## RBM28 (RNA binding motif protein 28) in Sus scrofa

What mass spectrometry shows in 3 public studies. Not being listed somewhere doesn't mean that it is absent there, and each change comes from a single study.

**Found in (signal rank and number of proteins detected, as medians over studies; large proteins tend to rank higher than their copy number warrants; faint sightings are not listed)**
- pancreatic ductal organoids  no. 4400 of 8300 (1 study)
- anterior pituitary cells  no. 3900 of 6400 (1 study)
- pancreas  no. 4800 of 6900 (1 study)